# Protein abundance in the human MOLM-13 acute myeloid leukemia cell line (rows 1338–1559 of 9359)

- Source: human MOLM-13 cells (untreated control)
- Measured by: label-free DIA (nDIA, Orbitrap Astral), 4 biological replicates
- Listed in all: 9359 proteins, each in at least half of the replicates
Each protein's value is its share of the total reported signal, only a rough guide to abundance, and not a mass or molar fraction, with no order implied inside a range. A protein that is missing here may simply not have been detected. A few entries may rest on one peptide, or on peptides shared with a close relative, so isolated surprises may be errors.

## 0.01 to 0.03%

| symbol | protein |
| --- | --- |
| AASDHPPT | L-aminoadipate-semialdehyde dehydrogenase-phosphopantetheinyl transferase |
| ABCF2 | ATP-binding cassette sub-family F member 2 |
| ABRACL | Costars family protein ABRACL |
| ACAA2 | 3-ketoacyl-CoA thiolase, mitochondrial |
| ACIN1 | Apoptotic chromatin condensation inducer in the nucleus |
| ACSL3 | Fatty acid CoA ligase Acsl3 |
| ADGRE5 | Adhesion G protein-coupled receptor E5 |
| AHCYL1 | S-adenosylhomocysteine hydrolase-like protein 1 |
| AK3 | GTP:AMP phosphotransferase AK3, mitochondrial |
| AKR1A1 | Aldo-keto reductase family 1 member A1 |
| AKR1B1 | Aldo-keto reductase family 1 member B1 |
| ALDH16A1 | Aldehyde dehydrogenase family 16 member A1 |
| ALG5 | Dolichyl-phosphate beta-glucosyltransferase |
| ALOX5AP | Arachidonate 5-lipoxygenase-activating protein |
| ANXA7 | Annexin A7 |
| AP3D1 | AP-3 complex subunit delta-1 |
| ARMT1 | Damage-control phosphatase ARMT1 |
| ASCC2 | Activating signal cointegrator 1 complex subunit 2 |
| ATP5MJ | ATP synthase F(0) complex subunit j, mitochondrial |
| BCAS2 | Pre-mRNA-splicing factor SPF27 |
| BCL2L13 | Bcl-2-like protein 13 |
| BOP1 | Ribosome biogenesis protein BOP1 |
| BROX | BRO1 domain-containing protein BROX |
| BTF3L4 | Transcription factor BTF3 homolog 4 |
| CARM1 | Histone-arginine methyltransferase CARM1 |
| CASD1 | N-acetylneuraminate (7)9-O-acetyltransferase |
| CCDC124 | Coiled-coil domain-containing protein 124 |
| CD47 | Leukocyte surface antigen CD47 |
| CDK6 | Cyclin-dependent kinase 6 |
| CDV3 | Protein CDV3 homolog |
| CES1 | Liver carboxylesterase 1 |
| CES1P1 | Putative inactive carboxylesterase 4 |
| CKAP5 | Cytoskeleton-associated protein 5 |
| CLINT1 | Clathrin interactor 1 |
| CLPX | ATP-dependent clpX-like chaperone, mitochondrial |
| CLUH | Clustered mitochondria protein homolog |
| CNOT1 | CCR4-NOT transcription complex subunit 1 |
| COPS4 | COP9 signalosome complex subunit 4 |
| COPS6 | COP9 signalosome complex subunit 6 |
| CPOX | Oxygen-dependent coproporphyrinogen-III oxidase, mitochondrial |
| CPSF7 | Cleavage and polyadenylation specificity factor subunit 7 |
| CPT1A | Carnitine O-palmitoyltransferase 1, liver isoform |
| CSNK2B | Casein kinase II subunit beta |
| CSTF2T | Cleavage stimulation factor subunit 2 tau variant |
| CZIB | CXXC motif containing zinc binding protein |
| DCAF13 | DDB1- and CUL4-associated factor 13 |
| DCTN2 | Dynactin subunit 2 |
| DDRGK1 | DDRGK domain-containing protein 1 |
| DDX23 | Probable ATP-dependent RNA helicase DDX23 |
| DDX42 | ATP-dependent RNA helicase DDX42 |
| DNAJA3 | DnaJ homolog subfamily A member 3, mitochondrial |
| DPY30 | Protein dpy-30 homolog |
| DUSP23 | Dual specificity protein phosphatase 23 |
| DUSP3 | Dual specificity protein phosphatase 3 |
| EDC4 | Enhancer of mRNA-decapping protein 4 |
| EHD1 | EH domain-containing protein 1 |
| EHD4 | EH domain-containing protein 4 |
| EIF2B1 | Translation initiation factor eIF2B subunit alpha |
| EIF4G3 | Eukaryotic translation initiation factor 4 gamma 3 |
| ELAC2 | Zinc phosphodiesterase ELAC protein 2 |
| ELP3 | Elongator complex protein 3 |
| EMC1 | ER membrane protein complex subunit 1 |
| EMG1 | Ribosomal RNA small subunit methyltransferase NEP1 |
| EPHA7 | Ephrin type-A receptor 7 |
| ERAP1 | Endoplasmic reticulum aminopeptidase 1 |
| ERLIN1 | Erlin-1 |
| FAM162A | Protein FAM162A |
| FNTA | Protein farnesyltransferase/geranylgeranyltransferase type-1 subunit alpha |
| FTSJ3 | pre-rRNA 2'-O-ribose RNA methyltransferase FTSJ3 |
| GFM1 | Elongation factor G, mitochondrial |
| GLS | Glutaminase kidney isoform, mitochondrial |
| GNG5 | Guanine nucleotide-binding protein G(I)/G(S)/G(O) subunit gamma-5 |
| GNPDA1 | Glucosamine-6-phosphate deaminase 1 |
| GNS | N-acetylglucosamine-6-sulfatase |
| GPD2 | Glycerol-3-phosphate dehydrogenase, mitochondrial |
| GTF2F2 | General transcription factor IIF subunit 2 |
| GTPBP4 | GTP-binding protein 4 |
| HAT1 | Histone acetyltransferase type B catalytic subunit |
| HDAC2 | Histone deacetylase 2 |
| HDGFL2 | Hepatoma-derived growth factor-related protein 2 |
| HUWE1 | E3 ubiquitin-protein ligase HUWE1 |
| HYPK | Huntingtin-interacting protein K |
| IARS2 | Isoleucine--tRNA ligase, mitochondrial |
| IK | Protein Red |
| IKBIP | Inhibitor of nuclear factor kappa-B kinase-interacting protein |
| IMP3 | U3 small nucleolar ribonucleoprotein protein IMP3 |
| LETM1 | Mitochondrial proton/calcium exchanger protein |
| LGALS3 | Galectin-3 |
| LGSN | Lengsin |
| LRRC40 | Leucine-rich repeat-containing protein 40 |
| LSS | Lanosterol synthase |
| LYN | Tyrosine-protein kinase Lyn |
| MAN2B1 | Lysosomal alpha-mannosidase |
| MAPK14 | Mitogen-activated protein kinase 14 |
| MBNL1 | Muscleblind-like protein 1 |
| MEMO1 | Protein MEMO1 |
| MESD | LRP chaperone MESD |
| METAP1 | Methionine aminopeptidase 1 |
| METAP2 | Methionine aminopeptidase 2 |
| MGST3 | Glutathione S-transferase 3, mitochondrial |
| MPDU1 | Mannose-P-dolichol utilization defect 1 protein |
| MRPL14 | Large ribosomal subunit protein uL14m |
| MRPL19 | Large ribosomal subunit protein bL19m |
| MRPL37 | Large ribosomal subunit protein mL37 |
| MRPS16 | Small ribosomal subunit protein bS16m |
| MRPS7 | Small ribosomal subunit protein uS7m |
| MSH6 | DNA mismatch repair protein Msh6 |
| MTCH2 | Mitochondrial carrier homolog 2 |
| MYCBP | c-Myc-binding protein |
| MYG1 | MYG1 exonuclease |
| NAA15 | N-alpha-acetyltransferase 15, NatA auxiliary subunit |
| NAGK | N-acetyl-D-glucosamine kinase |
| NDUFA12 | NADH dehydrogenase [ubiquinone] 1 alpha subcomplex subunit 12 |
| NDUFA9 | NADH dehydrogenase [ubiquinone] 1 alpha subcomplex subunit 9, mitochondrial |
| NDUFS4 | NADH dehydrogenase [ubiquinone] iron-sulfur protein 4, mitochondrial |
| NDUFS8 | NADH dehydrogenase [ubiquinone] iron-sulfur protein 8, mitochondrial |
| NEK9 | Serine/threonine-protein kinase Nek9 |
| NRDC | Nardilysin |
| NSUN2 | RNA cytosine C(5)-methyltransferase NSUN2 |
| NUCB2 | Nucleobindin-2 |
| NUMA1 | Nuclear mitotic apparatus protein 1 |
| NUP153 | Nuclear pore complex protein Nup153 |
| NUP37 | Nucleoporin Nup37 |
| NUP85 | Nuclear pore complex protein Nup85 |
| NUP98 | Nuclear pore complex protein Nup98-Nup96 |
| OCIAD1 | OCIA domain-containing protein 1 |
| OTUD6B | Deubiquitinase OTUD6B |
| PCK2 | Phosphoenolpyruvate carboxykinase [GTP], mitochondrial |
| PCM1 | Pericentriolar material 1 protein |
| PDE12 | 2',5'-phosphodiesterase 12 |
| PFDN5 | Prefoldin subunit 5 |
| PGM1 | Phosphoglucomutase-1 |
| PGM2 | Phosphopentomutase |
| PGRMC1 | Membrane-associated progesterone receptor component 1 |
| PLOD1 | Procollagen-lysine,2-oxoglutarate 5-dioxygenase 1 |
| PMPCA | Mitochondrial-processing peptidase subunit alpha |
| POLD1 | DNA polymerase delta catalytic subunit |
| POLDIP2 | Polymerase delta-interacting protein 2 |
| POLR1C | DNA-directed RNA polymerases I and III subunit RPAC1 |
| POLR2B | DNA-directed RNA polymerase II subunit RPB2 |
| POLR2K | DNA-directed RNA polymerases I, II, and III subunit RPABC4 |
| POP1 | Ribonucleases P/MRP protein subunit POP1 |
| PPAT | Amidophosphoribosyltransferase |
| PPID | Peptidyl-prolyl cis-trans isomerase D |
| PPP1R27 | Protein phosphatase 1 regulatory subunit 27 |
| PPP4C | Serine/threonine-protein phosphatase 4 catalytic subunit |
| PPP6C | Serine/threonine-protein phosphatase 6 catalytic subunit |
| PRPF31 | U4/U6 small nuclear ribonucleoprotein Prp31 |
| PRRC1 | Protein PRRC1 |
| PRRC2C | Protein PRRC2C |
| PSMB8 | Proteasome subunit beta type-8 |
| PSPH | Phosphoserine phosphatase |
| QDPR | Dihydropteridine reductase |
| RAB21 | Ras-related protein Rab-21 |
| RAB8A | Ras-related protein Rab-8A |
| RALA | Ras-related protein Ral-A |
| RBM25 | RNA-binding protein 25 |
| RCN1 | Reticulocalbin-1 |
| RFC2 | Replication factor C subunit 2 |
| RFC5 | Replication factor C subunit 5 |
| RHEB | GTP-binding protein Rheb |
| RNASE2 | Non-secretory ribonuclease |
| RPA2 | Replication protein A 32 kDa subunit |
| RPF2 | Ribosome production factor 2 homolog |
| RPS29 | Small ribosomal subunit protein uS14 |
| RRP12 | RRP12-like protein |
| RRP9 | U3 small nucleolar RNA-interacting protein 2 |
| RRS1 | Ribosome biogenesis regulatory protein homolog |
| RTCA | RNA 3'-terminal phosphate cyclase |
| SAFB | Scaffold attachment factor B1 |
| SART3 | Spliceosome associated factor 3, U4/U6 recycling protein |
| SBDS | Ribosome maturation protein SBDS |
| SCCPDH | Saccharopine dehydrogenase-like oxidoreductase |
| SCD | Stearoyl-CoA desaturase |
| SEC13 | Protein SEC13 homolog |
| SEPHS1 | Selenide, water dikinase 1 |
| SF3A2 | Splicing factor 3A subunit 2 |
| SF3B6 | Splicing factor 3B subunit 6 |
| SIX5 | Homeobox protein SIX5 |
| SLC16A1 | Monocarboxylate transporter 1 |
| SLC16A3 | Monocarboxylate transporter 4 |
| SLC4A7 | Sodium bicarbonate cotransporter 3 |
| SMARCA5 | SWI/SNF-related matrix-associated actin-dependent regulator of chromatin subfamily A member 5 |
| SMC1A | Structural maintenance of chromosomes protein 1A |
| SMC3 | Structural maintenance of chromosomes protein 3 |
| SMC4 | Structural maintenance of chromosomes protein 4 |
| SMIM20 | Small integral membrane protein 20 |
| SNAP91 | Clathrin coat assembly protein AP180 |
| SNW1 | SNW domain-containing protein 1 |
| SRRM1 | Serine/arginine repetitive matrix protein 1 |
| STAT1 | Signal transducer and activator of transcription 1-alpha/beta |
| STING1 | Stimulator of interferon genes protein |
| STX7 | Syntaxin-7 |
| STXBP2 | Syntaxin-binding protein 2 |
| SYNGR2 | Synaptogyrin-2 |
| TBL3 | Transducin beta-like protein 3 |
| TCOF1 | Treacle protein |
| TFAM | Transcription factor A, mitochondrial |
| TMCO1 | Calcium load-activated calcium channel |
| TMED5 | Transmembrane emp24 domain-containing protein 5 |
| TMX3 | Protein disulfide-isomerase TMX3 |
| TNPO3 | Transportin-3 |
| TP53RK | EKC/KEOPS complex subunit TP53RK |
| TRIP13 | Pachytene checkpoint protein 2 homolog |
| TRMT10C | tRNA methyltransferase 10 homolog C |
| TXNRD1 | Thioredoxin reductase 1, cytoplasmic |
| UBA3 | NEDD8-activating enzyme E1 catalytic subunit |
| UBA6 | Ubiquitin-like modifier-activating enzyme 6 |
| UBE2V2 | Ubiquitin-conjugating enzyme E2 variant 2 |
| UBQLN2 | Ubiquilin-2 |
| UBTF | Nucleolar transcription factor 1 |
| UFC1 | Ubiquitin-fold modifier-conjugating enzyme 1 |
| UGDH | UDP-glucose 6-dehydrogenase |
| UGGT1 | UDP-glucose:glycoprotein glucosyltransferase 1 |
| UQCR10 | Cytochrome b-c1 complex subunit 9 |
| VASP | Vasodilator-stimulated phosphoprotein |
| VPS29 | Vacuolar protein sorting-associated protein 29 |
| WDR12 | Ribosome biogenesis protein WDR12 |
| WIPF1 | WAS/WASL-interacting protein family member 1 |
| XPNPEP1 | Xaa-Pro aminopeptidase 1 |
| XRCC1 | DNA repair protein XRCC1 |
| ZC3HAV1 | Zinc finger CCCH-type antiviral protein 1 |